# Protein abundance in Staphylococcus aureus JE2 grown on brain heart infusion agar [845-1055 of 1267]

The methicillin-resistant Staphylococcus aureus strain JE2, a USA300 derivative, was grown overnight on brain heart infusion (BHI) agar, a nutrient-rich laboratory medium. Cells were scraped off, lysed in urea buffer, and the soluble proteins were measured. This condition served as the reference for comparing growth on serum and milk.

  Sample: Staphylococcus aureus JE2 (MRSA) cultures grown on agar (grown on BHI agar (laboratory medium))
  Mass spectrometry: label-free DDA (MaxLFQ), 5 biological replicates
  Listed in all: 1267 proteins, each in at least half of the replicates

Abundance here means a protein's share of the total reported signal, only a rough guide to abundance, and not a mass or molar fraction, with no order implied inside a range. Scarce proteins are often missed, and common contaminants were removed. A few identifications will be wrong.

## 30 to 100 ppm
agrC (Accessory gene regulator protein C) [A0A0H2XKA3]; araB (Ribulokinase) [Q2FJ88]; arlR (Response regulator ArlR) [Q2FH23]; aroC (Chorismate synthase) [Q2FGX4]; aroE (Shikimate dehydrogenase (NADP(+))) [Q2FGC8]; asd (Aspartate-semialdehyde dehydrogenase) [A0A0H2XJP5]; bshC (Putative cysteine ligase BshC) [Q2FHR0]; coaD (Phosphopantetheine adenylyltransferase) [Q2FHV6]; ctsR (Transcriptional regulator CtsR) [Q2FJB8]; dinG (3'-5' exonuclease DinG) [Q2FGY5]; dnaA (Chromosomal replication initiator protein DnaA) [Q2FKQ5]; dnaB (Replicative DNA helicase) [A0A0H2XFI1]; dnaG (DNA primase) [A0A0H2XHU2]; dnaX (DNA polymerase III subunit gamma/tau) [A0A0H2XIT2].
ecfA1 (Energy-coupling factor transporter ATP-binding protein EcfA1) [Q2FER7]; epiP (Leader peptide-processing serine protease) [A0A0H2XIS6]; est (Carboxylesterase) [A0A0H2XJL0]; fni (Isopentenyl-diphosphate delta-isomerase) [Q2FEF1]; folC (tetrahydrofolate synthase) [A0A0H2XDV3]; fruB (Tagatose-6-phosphate kinase) [A0A0H2XHH7]; ftsL (Cell division protein FtsL) [A0A0H2XH39]; gntR (Gluconate operon transcriptional repressor) [A0A0H2XGZ5]; guaC (GMP reductase) [Q2FH96]; hemG (Coproporphyrinogen III oxidase) [A0A0H2XFK8]; hrtB (Putative hemin transport system permease protein HrtB) [Q2FED6]; hsdM (site-specific DNA-methyltransferase (adenine-specific)) [A0A0H2XJM2]; hutH (Histidine ammonia-lyase) [Q2FKP8]; lacA (Galactose-6-phosphate isomerase subunit LacA) [Q2FET7].
lacG (6-phospho-beta-galactosidase) [Q2FEU3]; leuA (2-isopropylmalate synthase) [Q2FF67]; lgt (Phosphatidylglycerol--prolipoprotein diacylglyceryl transferase) [Q2FIN2]; ligA (DNA ligase) [Q2FFJ1]; lipA (Lipoyl synthase) [Q2FIE9]; lysP (Lysine-specific permease) [A0A0H2XJI8]; lytH (Probable cell wall amidase LytH) [Q2FG95]; metB (Cystathionine gamma-synthase) [A0A0H2XFF8]; mfd (Transcription-repair-coupling factor) [Q2FJD8]; miaB (tRNA-2-methylthio-N(6)-dimethylallyladenosine synthase) [Q2FHE6]; mnmE (tRNA modification GTPase MnmE) [Q2FDE8]; mraZ (Transcriptional regulator MraZ) [Q2FHQ9]; mrnC (Mini-ribonuclease 3) [A0A0H2XHH0]; mupG (6-phospho-N-acetylmuramidase) [A0A0H2XHV5].
nadK (NAD kinase) [Q2FI70]; nfrA (NADPH-dependent oxidoreductase) [Q2FJN3]; nnrD (ADP-dependent (S)-NAD(P)H-hydrate dehydratase) [A0A0H2XDS1]; nrdR (Transcriptional repressor NrdR) [Q2FG51]; nuc (Thermonuclease) [A0A0H2XHI2]; opuD (Glycine betaine transporter opuD) [A0A0H2XHV2]; panE (2-dehydropantoate 2-reductase) [A0A0H2XJU5]; pknB (Protein kinase) [A0A0H2XGG5]; prmA (Ribosomal protein L11 methyltransferase) [Q2FGE5]; rbsK (Ribokinase) [A0A0H2XI12]; recN (DNA repair protein RecN) [A0A0H2XGI0]; rimM (Ribosome maturation factor RimM) [Q2FHJ9]; rlmH (Ribosomal RNA large subunit methyltransferase H) [Q2FKN2]; rlmN (Probable dual-specificity RNA methyltransferase RlmN) [Q2FHM0].
rnc (Ribonuclease 3) [Q2FHK5]; rpe (Ribulose-phosphate 3-epimerase) [A0A0H2XGU0]; rpmG1 (Large ribosomal subunit protein bL33A) [A8YZN2]; rpoF (RNA polymerase sigma factor) [A0A0H2XE01]; rqcH (Rqc2 homolog RqcH) [A0A0H2XI96]; rsbU (Sigma-B regulation protein) [A0A0H2XH68]; rsmG (Ribosomal RNA small subunit methyltransferase G) [Q2FDF0]; SAUSA300_0014 (Cyclic-di-AMP phosphodiesterase) [A0A0H2XJV8]; SAUSA300_0027 (Uncharacterized protein) [A0A0H2XHW3]; SAUSA300_0031 (MaoC-like domain-containing protein) [A0A0H2XG12]; SAUSA300_0042 (Transcriptional regulator) [A0A0H2XH92]; SAUSA300_0089 (tRNA-dihydrouridine synthase) [A0A0H2XGZ4]; SAUSA300_0198 (Sce7725 family protein) [A0A0H2XFU2]; SAUSA300_0209 (Maltodextrin-binding protein) [A0A0H2XEQ7].
SAUSA300_0237 (Inosine-uridine preferring nucleoside hydrolase) [A0A0H2XG26]; SAUSA300_0283 (Type VII secretion system protein EssC) [A0A0H2XEV3]; SAUSA300_0301 (TIGR01741 family protein) [A0A0H2XJA6]; SAUSA300_0370 (Putative staphylococcal enterotoxin) [A0A0H2XIS3]; SAUSA300_0408 (Putative surface protein) [A0A0H2XJZ9]; SAUSA300_0420 (Cytosolic protein) [A0A0H2XKB6]; SAUSA300_0430 (Serine aminopeptidase S33 domain-containing protein) [A0A0H2XI47]; SAUSA300_0439 (Cytosolic protein) [A0A0H2XEB3]; SAUSA300_0463 (Initiation-control protein YabA) [A0A0H2XF94]; SAUSA300_0508 (Excinuclease ABC subunit B) [A0A0H2XEU5]; SAUSA300_0512 (PIN domain protein) [A0A0H2XH87]; SAUSA300_0526 (Methyltransferase small domain) [A0A0H2XI40]; SAUSA300_0534 (Amidohydrolase) [A0A0H2XE49]; SAUSA300_0552 (Bacillithiol biosynthesis deacetylase BshB2) [A0A0H2XIE3].
SAUSA300_0592 (Uncharacterized protein) [A0A0H2XE39]; SAUSA300_0621 (Manganese transport regulator) [A0A0H2XHK6]; SAUSA300_0668 (Uncharacterized protein) [A0A0H2XG53]; SAUSA300_0687 (Putative hemolysin) [A0A0H2XI09]; SAUSA300_0732 (YigZ family protein) [A0A0H2XGV6]; SAUSA300_0748 (Nucleotide-binding protein SAUSA300_0748) [Q2FIM8]; SAUSA300_0749 (Gluconeogenesis factor) [A0A0H2XK03]; SAUSA300_0779 (Phage protein) [A0A0H2XE07]; SAUSA300_0793 (DUF1963 domain-containing protein) [A0A0H2XEM2]; SAUSA300_0812 (Phage capsid protein) [A0A0H2XJ51]; SAUSA300_0830 (DUF1027 domain-containing protein) [A0A0H2XGQ7]; SAUSA300_0840 (Disulfide oxidoreductase) [A0A0H2XGP2]; SAUSA300_0847 (Thioesterase domain-containing protein) [A0A0H2XGD6]; SAUSA300_0925 (5 nucleotidase family protein) [A0A0H2XHT6].
SAUSA300_1003 (Uncharacterized protein) [A0A0H2XJD9]; SAUSA300_1011 (Uncharacterized protein) [A0A0H2XGZ2]; SAUSA300_1026 (DUF177 domain-containing protein) [A0A0H2XHU7]; SAUSA300_1082 (Pyridoxal phosphate homeostasis protein) [A0A0H2XHH8]; SAUSA300_1099 (Uncharacterized protein) [A0A0H2XF29]; SAUSA300_1112 (protein-serine/threonine phosphatase) [A0A0H2XF73]; SAUSA300_1135 (Putative membrane protein) [A0A0H2XHP3]; SAUSA300_1160 (Uncharacterized protein) [A0A0H2XH28]; SAUSA300_1161 (Ribosomal protein L7Ae) [A0A0H2XE67]; SAUSA300_1199 (Putative aluminium resistance protein) [A0A0H2XHV8]; SAUSA300_1203 (DNA-binding protein) [A0A0H2XJX2]; SAUSA300_1247 (Thioesterase domain-containing protein) [A0A0H2XFE3]; SAUSA300_1301 (Uncharacterized protein) [A0A0H2XEZ0]; SAUSA300_1302 (Uncharacterized protein SAUSA300_1302) [Q2FH29].
SAUSA300_1326 (Putative cell wall enzyme EbsB) [A0A0H2XHF9]; SAUSA300_1333 (Dynamin N-terminal domain-containing protein) [A0A0H2XKF4]; SAUSA300_1342 (YpoC-like domain-containing protein) [A0A0H2XE88]; SAUSA300_1478 (Putative lipoprotein) [A0A0H2XHH5]; SAUSA300_1505 (Metallo-beta-lactamase domain-containing protein) [A0A0H2XDD9]; SAUSA300_1519 (GTP cyclohydrolase 1 type 2 homolog) [A0A0H2XFY8]; SAUSA300_1520 (tRNA (Adenine-N(1))-methyltransferase) [A0A0H2XE57]; SAUSA300_1536 (tRNA (N(6)-L-threonylcarbamoyladenosine(37)-C(2))-methylthiotransferase) [A0A0H2XEL8]; SAUSA300_1537 (Ribosomal RNA small subunit methyltransferase E) [A0A0H2XIG3]; SAUSA300_1556 (Putative GTP-binding protein) [A0A0H2XFA5]; SAUSA300_1573 (Putative pre-16S rRNA nuclease) [Q2FGB0]; SAUSA300_1606 (DUF4930 family protein) [A0A0H2XGA4]; SAUSA300_1668 (OsmC/Ohr family protein) [A0A0H2XIZ0]; SAUSA300_1710 (Putative lysophospholipase) [A0A0H2XJR5].
SAUSA300_1750 (SMEK domain-containing protein) [A0A0H2XK90]; SAUSA300_1805 (Putative tRNA (cytidine(34)-2-O)-methyltransferase) [A0A0H2XE18]; SAUSA300_1848 (Nucleoside triphosphate/diphosphate phosphatase) [Q2FFM8]; SAUSA300_1859 (Uncharacterized protein) [A0A0H2XGU3]; SAUSA300_1971 (Endoribonuclease MazF) [A0A0H2XJC8]; SAUSA300_1986 (Nitroreductase family protein) [A0A0H2XDT0]; SAUSA300_2005 (tRNA threonylcarbamoyladenosine biosynthesis protein TsaE) [A0A0H2XH58]; SAUSA300_2043 (Copper-sensing transcriptional repressor CsoR) [A0A0H2XDN5]; SAUSA300_2065 (UDP-N-acetylglucosamine 2-epimerase (non-hydrolyzing)) [A0A0H2XE45]; SAUSA300_2077 (Uncharacterized protein) [A0A0H2XJ44]; SAUSA300_2087 (Peptidase M20 domain-containing protein 2) [A0A0H2XJH8]; SAUSA300_2101 (SAP domain protein) [A0A0H2XJ77]; SAUSA300_2148 (Alpha/beta hydrolase) [A0A0H2XJ93]; SAUSA300_2209 (Uncharacterized protein) [A0A0H2XGP0].
SAUSA300_2215 (Glyoxalase-like domain-containing protein) [A0A0H2XFQ9]; SAUSA300_2218 (Staphylococcal accessory regulator) [A0A0H2XJC2]; SAUSA300_2236 (Acyl-CoA dehydrogenase) [A0A0H2XI18]; SAUSA300_2256 (Putative N-acetylmuramoyl-L-alanine amidase) [A0A0H2XGC1]; SAUSA300_2261 (Lactose phosphotransferase system repressor) [A0A0H2XI51]; SAUSA300_2287 (Putative membrane protein) [A0A0H2XI61]; SAUSA300_2319 (Ferredoxin--NADP reductase) [Q2FEC4]; SAUSA300_2354 (Putative lipoprotein) [A0A0H2XFS3]; SAUSA300_2394 (YdhG-like domain-containing protein) [A0A0H2XKF5]; SAUSA300_2398 (Putative membrane protein) [A0A0H2XJF7]; SAUSA300_2431 (Putative helicase) [A0A0H2XK17]; SAUSA300_2446 (RelA/SpoT domain-containing protein) [A0A0H2XFH6]; SAUSA300_2461 (Glyoxalase family protein) [A0A0H2XI94]; SAUSA300_2522 (DUF4176 domain-containing protein) [A0A0H2XHA6].
SAUSA300_2529 (PhnB-like domain-containing protein) [A0A0H2XH33]; SAUSA300_2543 (Signal transduction protein TRAP) [A0A0H2XEL3]; SAUSA300_2574 (Low-complexity protein) [A0A0H2XFI5]; SAUSA300_2592 (DoxX family protein) [A0A0H2XJ20]; SAUSA300_2627 (2-oxoglutarate/malate translocator) [A0A0H2XHQ7]; scn (Staphylococcal complement inhibitor) [Q2FFF8]; secY (Protein translocase subunit SecY) [A0A0H2XIA9]; splE (Serine protease SplE) [Q2FFT3]; spxA (Global transcriptional regulator Spx) [A0A0H2XFF6]; sun (16S rRNA (cytosine(967)-C(5))-methyltransferase) [A0A0H2XI89]; tadA (tRNA-specific adenosine deaminase) [A0A0H2XFN7]; tagA (N-acetylglucosaminyldiphosphoundecaprenol N-acetyl-beta-D-mannosaminyltransferase) [A0A0H2XFK6]; tagH (Teichoic acids export ATP-binding protein TagH) [Q2FJ01]; tarI (Ribitol-5-phosphate cytidylyltransferase) [A0A0H2XIF7].
tdk (Thymidine kinase) [Q2FF09]; thiI (Probable tRNA sulfurtransferase) [Q2FG23]; thrC (Threonine synthase) [A0A0H2XH24]; tmk (Thymidylate kinase) [Q2FJG0]; topA (DNA topoisomerase 1) [Q2FHI8]; topB (DNA topoisomerase 3) [Q2FEN5]; trmB (tRNA (guanine-N(7)-)-methyltransferase) [Q2FFZ0]; truB (tRNA pseudouridine synthase B) [Q2FHG7]; udk (Uridine kinase) [Q2FGB5]; ung (Uracil-DNA glycosylase) [Q2FJ62]; uppS (Isoprenyl transferase) [A0A0H2XGF2]; vraS (Sensor protein VraS) [A0A0H2XJC3].

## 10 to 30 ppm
ansA (L-asparaginase) [A0A0H2XID0]; cinA (Putative competence-damage inducible protein) [A0A0H2XEJ4]; epiB (Lantibiotic epidermin biosynthesis protein EpiB) [A0A0H2XJF2]; galM (Aldose 1-epimerase) [A0A0H2XJ40]; menD (2-succinyl-5-enolpyruvyl-6-hydroxy-3-cyclohexene-1-carboxylate synthase) [Q2FI34]; recG (ATP-dependent DNA helicase RecG) [A0A0H2XIE8]; rnz (Ribonuclease Z) [Q2FGM9]; SAUSA300_0022 (YycH protein) [A0A0H2XID8]; SAUSA300_0023 (YycI protein) [A0A0H2XER1]; SAUSA300_0316 (ROK family protein) [A0A0H2XJN5]; SAUSA300_0340 (FMN-dependent NADPH-azoreductase) [A0A0H2XJZ0]; SAUSA300_0421 (Cytosolic protein) [A0A0H2XHM9]; SAUSA300_0590 (FMN-dependent NADPH-azoreductase) [A0A0H2XDU3]; SAUSA300_0767 (Uncharacterized protein) [A0A0H2XFY7]; SAUSA300_0798 (Lipoprotein) [A0A0H2XEA1]; SAUSA300_0831 (Cytosolic protein) [A0A0H2XHL7]; SAUSA300_1020 (Glycerophosphoryl diester phosphodiesterase family protein) [A0A0H2XFL4].
SAUSA300_1031 (Heme ABC transporter permease) [A0A0H2XI86]; SAUSA300_1051 (Phosphoesterase) [A0A0H2XFL3]; SAUSA300_1332 (Putative 5-3 exonuclease) [A0A0H2XGQ5]; SAUSA300_1354 (Uncharacterized protein) [A0A0H2XHL1]; SAUSA300_1470 (Geranyltranstransferase) [A0A0H2XF90]; SAUSA300_1577 (TPR domain protein) [A0A0H2XJ15]; SAUSA300_1651 (CBS domain protein) [A0A0H2XHN7]; SAUSA300_1843 (D-isomer specific 2-hydroxyacid dehydrogenase family protein) [A0A0H2XG78]; SAUSA300_2401 (Putative mRNA interferase YoeB) [A0A0H2XJD8]; SAUSA300_2525 (Fructosamine kinase family protein) [A0A0H2XFW5]; splB (Serine protease SplB) [Q2FFT0]; sraP (Serine-rich adhesin for platelets) [Q2FDK5]; tagX (Putative glycosyltransferase TagX) [A0A0H2XFP2]; yidC (Membrane protein insertase YidC) [Q2FF36].